# Whole serum proteins in human infants exposed to Zika virus in utero without congenital syndrome versus unexposed infants

Infants aged 3 to 23 months whose mothers had a positive Zika virus test during pregnancy, but who showed no signs of Congenital Zika Syndrome, were compared with infants of Zika-negative mothers. Mothers in both groups tested negative for other congenital infections such as syphilis, toxoplasmosis, rubella, cytomegalovirus and HIV. Serum was analysed without depletion, so the comparison mainly covers the abundant plasma proteins made by the liver and immune system.

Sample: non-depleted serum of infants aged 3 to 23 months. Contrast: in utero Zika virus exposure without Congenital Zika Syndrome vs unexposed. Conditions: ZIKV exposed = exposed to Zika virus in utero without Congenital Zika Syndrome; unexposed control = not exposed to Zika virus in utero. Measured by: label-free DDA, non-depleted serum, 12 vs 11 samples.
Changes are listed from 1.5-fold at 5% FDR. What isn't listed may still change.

Of 217 proteins tested, 1 was higher and 1 lower in “ZIKV exposed” than in “unexposed control”.

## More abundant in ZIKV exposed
Gene,Protein name,Fold change,Consistent replicates
APOA2,Apolipoprotein A-II,1.5x,11/12

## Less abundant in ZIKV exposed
Gene,Description,Fold change,Consistent replicates
ORM1,Alpha-1-acid glycoprotein 1,1.7x,12/12

Without depletion, two proteins pass the test: apolipoprotein A-II, a component of high-density lipoprotein, is higher and alpha-1-acid glycoprotein 1, an acute-phase protein, is lower in exposed infants. Both are abundant liver-derived plasma proteins, and the groups are small cohorts of individuals of varying age, so these two differences are modest signals rather than established markers. The 12 exposed and 11 control runs come from 10 infants per group, so some runs are repeats from the same individuals.